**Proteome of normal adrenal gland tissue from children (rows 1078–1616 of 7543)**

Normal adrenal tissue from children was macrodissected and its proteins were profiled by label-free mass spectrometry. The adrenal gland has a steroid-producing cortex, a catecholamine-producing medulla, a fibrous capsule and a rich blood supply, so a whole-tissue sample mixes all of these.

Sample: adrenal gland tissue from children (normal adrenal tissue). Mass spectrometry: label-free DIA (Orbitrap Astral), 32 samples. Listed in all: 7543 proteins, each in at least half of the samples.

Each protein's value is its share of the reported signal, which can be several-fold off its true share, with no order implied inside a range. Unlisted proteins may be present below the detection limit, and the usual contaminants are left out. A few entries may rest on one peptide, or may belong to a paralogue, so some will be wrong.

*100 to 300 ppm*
Mth938 domain-containing protein (AAMDC); 4-aminobutyrate aminotransferase, mitochondrial (ABAT); ATP-binding cassette sub-family C member 3 (ABCC3); ATP-binding cassette sub-family D member 1 (ABCD1); ATP-binding cassette sub-family E member 1 (ABCE1); ATP-binding cassette sub-family F member 1 (ABCF1); Abl interactor 1 (ABI1); 3-ketoacyl-CoA thiolase, peroxisomal (ACAA1); Acetyl-CoA carboxylase 1 (ACACA); Acyl-CoA-binding domain-containing protein 5 (ACBD5); Apoptotic chromatin condensation inducer in the nucleus (ACIN1); Cytoplasmic aconitate hydratase (ACO1); Lysosomal acid phosphatase (ACP2); Aminoacylase-1 (ACY1); Double-stranded RNA-specific adenosine deaminase (ADAR); ADP-ribosylhydrolase ARH3 (ADPRS); N(4)-(beta-N-acetylglucosaminyl)-L-asparaginase (AGA); Protein argonaute-1 (AGO1); Aminoacyl tRNA synthase complex-interacting multifunctional protein 2 (AIMP2); A-kinase anchor protein 12 (AKAP12); Aldehyde dehydrogenase X, mitochondrial (ALDH1B1); Cytosolic 10-formyltetrahydrofolate dehydrogenase (ALDH1L1); Delta-1-pyrroline-5-carboxylate dehydrogenase, mitochondrial (ALDH4A1); Protein AMBP (AMBP); Acidic leucine-rich nuclear phosphoprotein 32 family member E (ANP32E); Annexin A3 (ANXA3); Annexin A7 (ANXA7); AP-1 complex subunit beta-1 (AP1B1); AP-3 complex subunit mu-1 (AP3M1).
MICOS complex subunit MIC26 (APOO); Rho guanine nucleotide exchange factor 1 (ARHGEF1); Rho guanine nucleotide exchange factor 7 (ARHGEF7); ADP-ribosylation factor-like protein 1 (ARL1); ADP-ribosylation factor-like protein 2 (ARL2); Damage-control phosphatase ARMT1 (ARMT1); Arsenite methyltransferase (AS3MT); Argininosuccinate synthase (ASS1); Outer mitochondrial transmembrane helix translocase (ATAD1); Ubiquitin-like-conjugating enzyme ATG3 (ATG3); Sodium/potassium-transporting ATPase subunit beta-3 (ATP1B3); Plasma membrane calcium-transporting ATPase 4 (ATP2B4); V-type proton ATPase subunit D (ATP6V1D); BAG family molecular chaperone regulator 2 (BAG2); Bcl-2 homologous antagonist/killer (BAK1); Bcl-2-like protein 13 (BCL2L13); Mitochondrial chaperone BCS1 (BCS1L); Myc box-dependent-interacting protein 1 (BIN1); Basigin (BSG); ADP-ribosyl cyclase/cyclic ADP-ribose hydrolase 2 (BST1); Complement C1q subcomponent subunit B (C1QB); Complement C1r subcomponent (C1R); Complement C5 (C5); Complement component C9 (C9); Calcium-binding protein 39 (CAB39); Calcium-binding protein 39-like (CAB39L); Voltage-dependent calcium channel subunit alpha-2/delta-1 (CACNA2D1); Cell adhesion molecule 1 (CADM1); Histone-arginine methyltransferase CARM1 (CARM1).
Caveolae-associated protein 2 (CAVIN2); Caveolae-associated protein 3 (CAVIN3); Chromobox protein homolog 3 (CBX3); Coiled-coil domain-containing protein 93 (CCDC93); Hematopoietic progenitor cell antigen CD34 (CD34); Membrane cofactor protein (CD46); CD81 antigen (CD81); Hsp90 co-chaperone Cdc37 (CDC37); Parafibromin (CDC73); CDK5 regulatory subunit-associated protein 3 (CDK5RAP3); Cilia- and flagella-associated protein 47 (CFAP47); Chromodomain-helicase-DNA-binding protein 4 (CHD4); Chitinase domain-containing protein 1 (CHID1); Chondroitin sulfate synthase 2 (CHPF); Cold-inducible RNA-binding protein (CIRBP); Cytoskeleton-associated protein 5 (CKAP5); Tetranectin (CLEC3B); Chloride intracellular channel protein 4 (CLIC4); Clathrin light chain B (CLTB); N-acylneuraminate cytidylyltransferase (CMAS); Carboxymethylenebutenolidase homolog (CMBL); Cordon-bleu protein-like 1 (COBLL1); Coatomer subunit beta' (COPB2); Coatomer subunit epsilon (COPE); Coatomer subunit gamma-1 (COPG1); Coatomer subunit zeta-1 (COPZ1); Atypical kinase COQ8A, mitochondrial (COQ8A); Coronin-1B (CORO1B); Cytochrome c oxidase subunit 7A2-like, mitochondrial (COX7A2L).
Carboxypeptidase B2 (CPB2); Carboxypeptidase Q (CPQ); Carnitine O-palmitoyltransferase 1, liver isoform (CPT1A); Crk-like protein (CRKL); Exportin-2 (CSE1L); Tyrosine-protein kinase CSK (CSK); Cleavage stimulation factor subunit 2 (CSTF2); Cathepsin Z (CTSZ); Cullin-3 (CUL3); Cullin-4B (CUL4B); Cytochrome c1, heme protein, mitochondrial (CYC1); Sterol 26-hydroxylase, mitochondrial (CYP27A1); Cytochrome P450 3A43 (CYP3A43); CYFIP-related Rac1 interactor B (CYRIB); Cysteine-rich and transmembrane domain-containing protein 1 (CYSTM1); Protein DDI1 homolog 2 (DDI2); ATP-dependent RNA helicase DDX19A (DDX19A); ATP-dependent RNA helicase DDX42 (DDX42); Probable ATP-dependent RNA helicase DDX46 (DDX46); ATP-dependent RNA helicase DDX55 (DDX55); Probable ATP-dependent RNA helicase DDX6 (DDX6); Delta(24)-sterol reductase (DHCR24); 7-dehydrocholesterol reductase (DHCR7); Dehydrogenase/reductase SDR family member 7 (DHRS7); H/ACA ribonucleoprotein complex subunit DKC1 (DKC1); DnaJ homolog subfamily C member 8 (DNAJC8); Dolichol-phosphate mannosyltransferase subunit 1 (DPM1); Dual specificity protein phosphatase 23 (DUSP23); Dual specificity protein phosphatase 3 (DUSP3).
Cytoplasmic dynein 1 intermediate chain 2 (DYNC1I2); Cytoplasmic dynein 1 light intermediate chain 2 (DYNC1LI2); Enoyl-CoA hydratase domain-containing protein 2, mitochondrial (ECHDC2); Proteasome adapter and scaffold protein ECM29 (ECPAS); Elongation factor 1-beta (EEF1B2); EH domain-containing protein 3 (EHD3); Translation initiation factor eIF2B subunit gamma (EIF2B3); Eukaryotic translation initiation factor 3 subunit D (EIF3D); Eukaryotic translation initiation factor 3 subunit E (EIF3E); Eukaryotic translation initiation factor 3 subunit G (EIF3G); Eukaryotic translation initiation factor 3 subunit J (EIF3J); Eukaryotic translation initiation factor 3 subunit L (EIF3L); Eukaryotic translation initiation factor 4 gamma 1 (EIF4G1); Eukaryotic translation initiation factor 4 gamma 2 (EIF4G2); ELMO domain-containing protein 2 (ELMOD2); Elastin (ELN); ER membrane protein complex subunit 1 (EMC1); Emerin (EMD); Echinoderm microtubule-associated protein-like 1 (EML1); Ectonucleoside triphosphate diphosphohydrolase 1 (ENTPD1); Endosome-associated-trafficking regulator 1 (ENTR1); Band 4.1-like protein 3 (EPB41L3); Bifunctional epoxide hydrolase 2 (EPHX2); Endoplasmic reticulum aminopeptidase 1 (ERAP1); ELKS/Rab6-interacting/CAST family member 1 (ERC1); Erlin-2 (ERLIN2); Endoplasmic reticulum metallopeptidase 1 (ERMP1); Exocyst complex component 4 (EXOC4); Oxaloacetate tautomerase FAHD2A, mitochondrial (FAHD2A).
Protein NOXP20 (FAM114A1); Protein FAM162A (FAM162A); Protein FAM98B (FAM98B); Fibulin-2 (FBLN2); Fermitin family homolog 3 (FERMT3); Four and a half LIM domains protein 2 (FHL2); Peptidyl-prolyl cis-trans isomerase FKBP3 (FKBP3); Peptidyl-prolyl cis-trans isomerase FKBP4 (FKBP4); Flotillin-1 (FLOT1); Flotillin-2 (FLOT2); Fibromodulin (FMOD); Tissue alpha-L-fucosidase (FUCA1); Galactokinase (GALK1); GTPase-activating protein and VPS9 domain-containing protein 1 (GAPVD1); Vitamin D-binding protein (GC); Stalled ribosome sensor GCN1 (GCN1); Glial fibrillary acidic protein (GFAP); Golgi apparatus protein 1 (GLG1); Golgi-associated plant pathogenesis-related protein 1 (GLIPR2); Protein GOLM2 (GOLM2); Golgi reassembly-stacking protein 2 (GORASP2); Platelet glycoprotein Ib beta chain (GP1BB); Glycerol-3-phosphate dehydrogenase, mitochondrial (GPD2); COP9 signalosome complex subunit 1 (GPS1); Glutathione peroxidase 1 (GPX1); GrpE protein homolog 1, mitochondrial (GRPEL1); Gasdermin-D (GSDMD); Glutathione S-transferase A4 (GSTA4); Beta-glucuronidase (GUSB).
Histone H2A type 2-B (H2AC21); GDH/6PGL endoplasmic bifunctional protein (H6PD); Hydroxyacylglutathione hydrolase, mitochondrial (HAGH); Haloacid dehalogenase-like hydrolase domain-containing protein 2 (HDHD2); Hepatocyte growth factor-regulated tyrosine kinase substrate (HGS); Heterogeneous nuclear ribonucleoprotein H3 (HNRNPH3); Hippocalcin-like protein 1 (HPCAL1); Sarcoplasmic reticulum histidine-rich calcium-binding protein (HRC); HCLS1-binding protein 3 (HS1BP3); (3R)-3-hydroxyacyl-CoA dehydrogenase (HSD17B8); Inactive hydroxysteroid dehydrogenase-like protein 1 (HSDL1); Heat shock-related 70 kDa protein 2 (HSPA2); Heat shock 70 kDa protein 6 (HSPA6); Iron-sulfur cluster assembly factor IBA57, mitochondrial (IBA57); Insulin-degrading enzyme (IDE); Insulin-like growth factor-binding protein complex acid labile subunit (IGFALS); Immunoglobulin heavy variable 3-7 (IGHV3-7); Immunoglobulin kappa variable 1D-33 (IGKV1D-33/IGKV1-33); Immunoglobulin lambda-like polypeptide 5 (IGLL5); Interleukin-18 receptor 1 (IL18R1); IST1 homolog (IST1); Inositol-3-phosphate synthase 1 (ISYNA1); Integrin alpha-3 (ITGA3); Integrin alpha-7 (ITGA7); Lysine--tRNA ligase (KARS1); G protein-activated inward rectifier potassium channel 4 (KCNJ5); Kininogen-1 (KNG1); Kynurenine--oxoglutarate transaminase 3 (KYAT3); Lysosome-associated membrane glycoprotein 1 (LAMP1).
Lysosome-associated membrane glycoprotein 2 (LAMP2); Leucine--tRNA ligase, cytoplasmic (LARS1); Lipid droplet-associated hydrolase (LDAH); LEM domain-containing protein 2 (LEMD2); LIM and cysteine-rich domains protein 1 (LMCD1); Endoplasmic reticulum junction formation protein lunapark (LNPK); Leucine-rich alpha-2-glycoprotein (LRG1); Leucine-rich repeat-containing protein 59 (LRRC59); U6 snRNA-associated Sm-like protein LSm6 (LSM6); U6 snRNA-associated Sm-like protein LSm8 (LSM8); Lanosterol synthase (LSS); Tyrosine-protein kinase Lyn (LYN); Protein mago nashi homolog (MAGOH); Myristoylated alanine-rich C-kinase substrate (MARCKS); Mitochondrial antiviral-signaling protein (MAVS); Cell surface glycoprotein MUC18 (MCAM); Methylcrotonoyl-CoA carboxylase subunit alpha, mitochondrial (MCCC1); Magnesium-dependent phosphatase 1 (MDP1); Protein MEMO1 (MEMO1); Microfibril-associated glycoprotein 4 (MFAP4); Malonyl-CoA decarboxylase, mitochondrial (MLYCD); Corrinoid adenosyltransferase MMAB (MMAB); Myeloperoxidase (MPO); Large ribosomal subunit protein bL12m (MRPL12); Small ribosomal subunit protein mS23 (MRPS23); Small ribosomal subunit protein bS1m (MRPS28); Small ribosomal subunit protein uS7m (MRPS7); RNA-binding protein Musashi homolog 2 (MSI2); Cytochrome b (MT-CYB).
NADH-ubiquinone oxidoreductase chain 4 (MT-ND4); NADH-ubiquinone oxidoreductase chain 6 (MT-ND6); Protein LYRIC (MTDH); Myotrophin (MTPN); Matrix-remodeling-associated protein 7 (MXRA7); Unconventional myosin-XV (MYO15A); Myoferlin (MYOF); NAD kinase 2, mitochondrial (NADK2); Nicotinate phosphoribosyltransferase (NAPRT); Nuclear autoantigenic sperm protein (NASP); RNA cytidine acetyltransferase (NAT10); ATP-dependent (S)-NAD(P)H-hydrate dehydratase (NAXD); BOS complex subunit NCLN (NCLN); NADH dehydrogenase [ubiquinone] 1 alpha subcomplex subunit 10, mitochondrial (NDUFA10); NADH dehydrogenase [ubiquinone] 1 alpha subcomplex subunit 11 (NDUFA11); NADH dehydrogenase [ubiquinone] 1 alpha subcomplex assembly factor 3 (NDUFAF3); NADH dehydrogenase [ubiquinone] iron-sulfur protein 5 (NDUFS5); NADH dehydrogenase [ubiquinone] iron-sulfur protein 8, mitochondrial (NDUFS8); Adaptin ear-binding coat-associated protein 2 (NECAP2); NHS-like protein 3 (NHSL3); Protein NipSnap homolog 2 (NIPSNAP2); Protein NipSnap homolog 3A (NIPSNAP3A); Deaminated glutathione amidase (NIT1); Glycylpeptide N-tetradecanoyltransferase 1 (NMT1); BOS complex subunit NOMO1 (NOMO1); NPC intracellular cholesterol transporter 2 (NPC2); Nurim (NRM); Sterol-4-alpha-carboxylate 3-dehydrogenase, decarboxylating (NSDHL); 5'(3')-deoxyribonucleotidase, cytosolic type (NT5C).
Nucleobindin-1 (NUCB1); Nuclear migration protein nudC (NUDC); Cleavage and polyadenylation specificity factor subunit 5 (NUDT21); Diphosphoinositol polyphosphate phosphohydrolase 1 (NUDT3); ADP-sugar pyrophosphatase (NUDT5); Obg-like ATPase 1 (OLA1); 5-oxoprolinase (OPLAH); Oxysterol-binding protein 1 (OSBP); Osteoclast-stimulating factor 1 (OSTF1); Oxidation resistance protein 1 (OXR1); Serine/threonine-protein kinase OSR1 (OXSR1); Polyadenylate-binding protein 4 (PABPC4); Bifunctional phosphoribosylaminoimidazole carboxylase/phosphoribosylaminoimidazole succinocarboxamide synthetase (PAICS); Protein disulfide-isomerase A5 (PDIA5); PDZ and LIM domain protein 3 (PDLIM3); Pyruvate dehydrogenase phosphatase regulatory subunit, mitochondrial (PDPR); Prefoldin subunit 2 (PFDN2); Prefoldin subunit 6 (PFDN6); 6-phosphofructo-2-kinase/fructose-2,6-bisphosphatase 2 (PFKFB2); Protein PML (PML); Mitochondrial-processing peptidase subunit alpha (PMPCA); Purine nucleoside phosphorylase (PNP); Pyridoxine-5'-phosphate oxidase (PNPO); GDP-fucose protein O-fucosyltransferase 1 (POFUT1); Polymerase delta-interacting protein 2 (POLDIP2); Platelet basic protein (PPBP); Peptidyl-prolyl cis-trans isomerase-like 1 (PPIL1); Protein phosphatase methylesterase 1 (PPME1); Serine/threonine-protein phosphatase PP1-gamma catalytic subunit (PPP1CC).
Protein phosphatase 3 catalytic subunit alpha (PPP3CA); PRA1 family protein 2 (PRAF2); 5'-AMP-activated protein kinase catalytic subunit alpha-1 (PRKAA1); 5'-AMP-activated protein kinase subunit gamma-1 (PRKAG1); cAMP-dependent protein kinase type II-beta regulatory subunit (PRKAR2B); Protein kinase C delta type (PRKCD); U4/U6 small nuclear ribonucleoprotein Prp31 (PRPF31); Pre-mRNA-processing factor 40 homolog A (PRPF40A); Pre-mRNA-processing-splicing factor 8 (PRPF8); Proteasome subunit alpha type-2 (PSMA2); Proteasome subunit alpha type-4 (PSMA4); Proteasome subunit beta type-5 (PSMB5); 26S proteasome regulatory subunit 6A (PSMC3); 26S proteasome non-ATPase regulatory subunit 12 (PSMD12); 26S proteasome non-ATPase regulatory subunit 13 (PSMD13); 26S proteasome non-ATPase regulatory subunit 2 (PSMD2); 26S proteasome non-ATPase regulatory subunit 3 (PSMD3); 26S proteasome non-ATPase regulatory subunit 4 (PSMD4); 26S proteasome non-ATPase regulatory subunit 6 (PSMD6); 26S proteasome non-ATPase regulatory subunit 7 (PSMD7); 26S proteasome non-ATPase regulatory subunit 8 (PSMD8); Prostaglandin E synthase 3 (PTGES3); Prostaglandin F2 receptor negative regulator (PTGFRN); Prostacyclin synthase (PTGIS); Prostaglandin reductase 2 (PTGR2); Parathymosin (PTMS); Glycogen phosphorylase, liver form (PYGL); Glycogen phosphorylase, muscle form (PYGM); Queuosine 5'-phosphate N-glycosylase/hydrolase (QNG1).
Ras-related protein Rab-13 (RAB13); Ras-related protein Rab-31 (RAB31); Ras-related protein Rab-32 (RAB32); Ras-related protein Rab-35 (RAB35); Ras-related protein Rab-4B (RAB4B); Ras-related protein Rab-5B (RAB5B); Ras-related protein Rab-9A (RAB9A); Ras-related C3 botulinum toxin substrate 1 (RAC1); Double-strand-break repair protein rad21 homolog (RAD21); Ras-related protein Ral-B (RALB); Ran-specific GTPase-activating protein (RANBP1); RNA-binding protein 12 (RBM12); RNA-binding protein with multiple splicing (RBPMS); Reticulocalbin-1 (RCN1); Receptor expression-enhancing protein 6 (REEP6); Mitochondrial Rho GTPase 1 (RHOT1); Regulator of microtubule dynamics protein 2 (RMDN2); Large ribosomal subunit protein uL5 (RPL11); Large ribosomal subunit protein eL21 (RPL21); Large ribosomal subunit protein uL24 (RPL26); Large ribosomal subunit protein uL15 (RPL27A); Large ribosomal subunit protein eL29 (RPL29); Large ribosomal subunit protein eL31 (RPL31); Large ribosomal subunit protein eL36 (RPL36); Large ribosomal subunit protein uL2 (RPL8); Regulation of nuclear pre-mRNA domain-containing protein 1B (RPRD1B); Small ribosomal subunit protein uS17 (RPS11); Small ribosomal subunit protein uS5 (RPS2); Small ribosomal subunit protein uS12 (RPS23).
Small ribosomal subunit protein eS24 (RPS24); Ras suppressor protein 1 (RSU1); RNA-splicing ligase RtcB homolog (RTCB); RUN and FYVE domain-containing protein 1 (RUFY1); Protein S100-A9 (S100A9); Serum amyloid A-4 protein (SAA4); Phosphatidylinositol-3-phosphatase SAC1 (SACM1L); SUMO-activating enzyme subunit 1 (SAE1); Scaffold attachment factor B1 (SAFB); Sorting and assembly machinery component 50 homolog (SAMM50); Spliceosome associated factor 3, U4/U6 recycling protein (SART3); Thialysine N-epsilon-acetyltransferase (SAT2); Ribosome maturation protein SBDS (SBDS); Succinate dehydrogenase [ubiquinone] flavoprotein subunit, mitochondrial (SDHA); SEC23-interacting protein (SEC23IP); Septin-4 (SEPTIN4); Pigment epithelium-derived factor (SERPINF1); Alpha-2-antiplasmin (SERPINF2); Splicing factor 1 (SF1); Splicing factor 3A subunit 1 (SF3A1); Delta-sarcoglycan (SGCD); Epsilon-sarcoglycan (SGCE); Protein Shroom4 (SHROOM4); Solute carrier family 12 member 2 (SLC12A2); Mitochondrial carnitine/acylcarnitine carrier protein (SLC25A20); Long-chain fatty acid transport protein 1 (SLC27A1); Choline transporter-like protein 2 (SLC44A2); STE20-like serine/threonine-protein kinase (SLK); Small integral membrane protein 20 (SMIM20).
Synaptosomal-associated protein 23 (SNAP23); U2 small nuclear ribonucleoprotein A' (SNRPA1); Beta-1-syntrophin (SNTB1); NHP2-like protein 1 (SNU13); Sorting nexin-12 (SNX12); Sorting nexin-5 (SNX5); Extracellular superoxide dismutase [Cu-Zn] (SOD3); Protein SON (SON); Nuclear autoantigen Sp-100 (SP100); Signal peptidase complex subunit 1 (SPCS1); Spectrin alpha chain, erythrocytic 1 (SPTA1); Proto-oncogene tyrosine-protein kinase Src (SRC); Signal recognition particle 9 kDa protein (SRP9); Serine/arginine-rich splicing factor 11 (SRSF11); FACT complex subunit SSRP1 (SSRP1); Stabilin-1 (STAB1); Signal transducer and activator of transcription 5B (STAT5B); Metalloreductase STEAP4 (STEAP4); Stomatin-like protein 2, mitochondrial (STOML2); Serine-threonine kinase receptor-associated protein (STRAP); Syntaxin-binding protein 1 (STXBP1); Surfeit locus protein 4 (SURF4); TAR DNA-binding protein 43 (TARDBP); Telomeric repeat-binding factor 2-interacting protein 1 (TERF2IP); Testis-expressed protein 264 (TEX264); Transforming growth factor beta-1-induced transcript 1 protein (TGFB1I1); Protein THEM6 (THEM6); Thy-1 membrane glycoprotein (THY1); Mitochondrial import inner membrane translocase subunit TIM44 (TIMM44).
Mitochondrial import inner membrane translocase subunit Tim8 B (TIMM8B); Mitochondrial import inner membrane translocase subunit Tim9 (TIMM9); Tubulointerstitial nephritis antigen-like (TINAGL1); Tight junction protein 1 (TJP1); Triokinase/FMN cyclase (TKFC); Talin-2 (TLN2); Transmembrane emp24 domain-containing protein 1 (TMED1); Transmembrane protein 33 (TMEM33); Protein disulfide-isomerase TMX3 (TMX3); 182 kDa tankyrase-1-binding protein (TNKS1BP1); Transportin-3 (TNPO3); Trinucleotide repeat-containing gene 18 protein (TNRC18); Tensin-2 (TNS2); Mitochondrial import receptor subunit TOM22 homolog (TOMM22); Mitochondrial import receptor subunit TOM40 homolog (TOMM40); Mitochondrial import receptor subunit TOM6 homolog (TOMM6); Mitochondrial import receptor subunit TOM70 (TOMM70); Tripeptidyl-peptidase 1 (TPP1); Transformer-2 protein homolog alpha (TRA2A); Trafficking protein particle complex subunit 3 (TRAPPC3); Elongation factor Ts, mitochondrial (TSFM); Translin (TSN); Thiosulfate:glutathione sulfurtransferase (TSTD1); Tubulin--tyrosine ligase-like protein 12 (TTLL12); Tubulin beta-2A chain (TUBB2A); Thioredoxin domain-containing protein 12 (TXNDC12); Thioredoxin reductase 2, mitochondrial (TXNRD2); Splicing factor U2AF 65 kDa subunit (U2AF2); Ubiquitin-conjugating enzyme E2 L3 (UBE2L3).
Ubiquilin-2 (UBQLN2); E3 ubiquitin-protein ligase UBR4 (UBR4); Ubiquitin carboxyl-terminal hydrolase isozyme L3 (UCHL3); Ubiquitin recognition factor in ER-associated degradation protein 1 (UFD1); E3 UFM1-protein ligase 1 (UFL1); Ubiquitin-fold modifier 1 (UFM1); Protein unc-45 homolog A (UNC45A); Uroporphyrinogen decarboxylase (UROD); Vesicle-associated membrane protein 4 (VAMP4); Vesicle-associated membrane protein 5 (VAMP5); Synaptic vesicle membrane protein VAT-1 homolog-like (VAT1L); Non-selective voltage-gated ion channel VDAC2 (VDAC2); Non-selective voltage-gated ion channel VDAC3 (VDAC3); Vacuolar protein sorting-associated protein 29 (VPS29); Vacuolar protein sorting-associated protein 4A (VPS4A); WD repeat-containing protein 91 (WDR91); Exportin-1 (XPO1); 5'-3' exoribonuclease 2 (XRN2); Tyrosine--tRNA ligase, cytoplasmic (YARS1); Zinc finger CCCH-type antiviral protein 1 (ZC3HAV1); BUB3-interacting and GLEBS motif-containing protein ZNF207 (ZNF207).

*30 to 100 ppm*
Complex I assembly factor ACAD9, mitochondrial (ACAD9); Acyl-coenzyme A thioesterase 13 (ACOT13); Beta-actin-like protein 2 (ACTBL2); Acylglycerol kinase, mitochondrial (AGK); 1-acyl-sn-glycerol-3-phosphate acyltransferase gamma (AGPAT3); Aldo-keto reductase family 1 member C3 (AKR1C3); THO complex subunit 4 (ALYREF); AP-3 complex subunit delta-1 (AP3D1); ATP synthase peripheral stalk subunit b, mitochondrial (ATP5PB); Beta-2-microglobulin (B2M); 2-oxoisovalerate dehydrogenase subunit alpha, mitochondrial (BCKDHA); Transcription factor BTF3 homolog 4 (BTF3L4); Complement component C8 beta chain (C8B); Carbonic anhydrase 3 (CA3); Secretogranin-1 (CHGB); COP9 signalosome complex subunit 7a (COPS7A); Cleavage and polyadenylation specificity factor subunit 7 (CPSF7); Carnitine O-palmitoyltransferase 2, mitochondrial (CPT2); Lambda-crystallin homolog (CRYL1); Lysosomal protective protein (CTSA).
Disabled homolog 2 (DAB2); Deoxyribonuclease-2-alpha (DNASE2); Eukaryotic translation elongation factor 1 epsilon-1 (EEF1E1); Eukaryotic translation initiation factor 2 subunit 3 (EIF2S3); Eukaryotic translation initiation factor 5B (EIF5B); Band 4.1-like protein 1 (EPB41L1); Protein FAM3C (FAM3C); Gamma-aminobutyric acid receptor-associated protein-like 2 (GABARAPL2); H/ACA ribonucleoprotein complex subunit 1 (GAR1); Glutamate--cysteine ligase catalytic subunit (GCLC); Glutamine--fructose-6-phosphate aminotransferase [isomerizing] 1 (GFPT1); Aspartate aminotransferase, cytoplasmic (GOT1); Phospholipid hydroperoxide glutathione peroxidase GPX4 (GPX4); Histone H1.10 (H1-10); Signal peptide peptidase (HM13); Heterogeneous nuclear ribonucleoprotein H (HNRNPH1); Iron-sulfur cluster assembly 2 homolog, mitochondrial (ISCA2); Integrin alpha-5 (ITGA5); Sickle tail protein homolog (KIAA1217); Mitochondrial proton/calcium exchanger protein (LETM1).
Lysophospholipid acyltransferase 5 (LPCAT3); Latent-transforming growth factor beta-binding protein 1 (LTBP1); Methylmalonyl-CoA mutase, mitochondrial (MMUT); Myeloid-derived growth factor (MYDGF); 5'-nucleotidase domain-containing protein 2 (NT5DC2); Cancer-related nucleoside-triphosphatase (NTPCR); Pyruvate carboxylase, mitochondrial (PC); Programmed cell death protein 6 (PDCD6); [Pyruvate dehydrogenase [acetyl-transferring]]-phosphatase 1, mitochondrial (PDP1); Xaa-Pro dipeptidase (PEPD); Phytanoyl-CoA dioxygenase domain-containing protein 1 (PHYHD1); Presequence protease, mitochondrial (PITRM1); Serine/threonine-protein kinase N2 (PKN2); Pyridoxal phosphate homeostasis protein (PLPBP); Polyribonucleotide nucleotidyltransferase 1, mitochondrial (PNPT1); Protein phosphatase 1G (PPM1G); cAMP-dependent protein kinase catalytic subunit beta (PRKACB); Protein RER1 (RER1); RNA-binding protein RO60 (RO60); Rho-associated protein kinase 1 (ROCK1).
Replication protein A 70 kDa DNA-binding subunit (RPA1); Serine--tRNA ligase, mitochondrial (SARS2); Secretory carrier-associated membrane protein 3 (SCAMP3); U1 small nuclear ribonucleoprotein 70 kDa (SNRNP70); Small nuclear ribonucleoprotein E (SNRPE); Signal recognition particle 14 kDa protein (SRP14); Signal recognition particle receptor subunit alpha (SRPRA); Striatin-3 (STRN3); E3 ubiquitin-protein ligase CHIP (STUB1); Syntaxin-4 (STX4); Surfeit locus protein 6 (SURF6); Synaptojanin-2-binding protein (SYNJ2BP); Thyroid hormone receptor-associated protein 3 (THRAP3); THUMP domain-containing protein 1 (THUMPD1); Metalloproteinase inhibitor 3 (TIMP3); Transportin-1 (TNPO1); TOM1-like protein 2 (TOM1L2); DNA topoisomerase 2-beta (TOP2B); Nucleoprotein TPR (TPR); Tumor susceptibility gene 101 protein (TSG101).
Tubulin alpha chain-like 3 (TUBAL3); SUMO-activating enzyme subunit 2 (UBA2); Ubiquitin-related modifier 1 (URM1).